Caenorhabditis elegans dcp-66 Transcription factor dcp-66 [G5ED89]

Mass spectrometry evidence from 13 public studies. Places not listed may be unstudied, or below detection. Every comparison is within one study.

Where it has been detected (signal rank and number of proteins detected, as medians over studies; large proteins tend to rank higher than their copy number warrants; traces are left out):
• young adult | no. 2000 of 5400 (1 study)
• embryo | no. 1300 of 1900 (1 study)
• whole animal | no. 2400 of 5200 (2 studies, 2300 to 2500)
• whole organism | no. 2400 of 5100 (3 studies, 2000 to 2600)
• L4 larva | no. 3400 of 6000 (1 study)
• whole body | no. 3300 of 5200 (3 studies, 2500 to 3400)

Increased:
• whole Caenorhabditis elegans worms; ufd-3 mutant vs wild type: 1.7× (n=3)
• whole adult Caenorhabditis elegans worms fed E. coli HT115; adult day 12 vs adult day 2, both control RNAi: 2.3× (n=5)

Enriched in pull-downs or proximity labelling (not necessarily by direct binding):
• streptavidin pull-downs of biotinylated proteins from whole Caenorhabditis elegans animals; DAF-16::TurboID pull-down vs control line pull-down, wild-type background: 120× (n=3)
• streptavidin pull-downs of biotinylated proteins from whole Caenorhabditis elegans animals; DAF-16::TurboID pull-down in daf-2(e1370) vs control line pull-down: 800× (n=3)
• streptavidin pull-downs from Caenorhabditis elegans worms; UFD-3 TurboID pull-down vs no TurboID control: 17× (n=3)
• antiserum co-immunoprecipitations from lysate of mixed-stage Caenorhabditis elegans worms; Sip1 pull-down vs pre-immune serum control, at 37 °C: 3.7× (n=3)
• antiserum co-immunoprecipitations from lysate of mixed-stage Caenorhabditis elegans worms; Hsp16.2 pull-down vs pre-immune serum control, at 37 °C: 3.7× (n=3)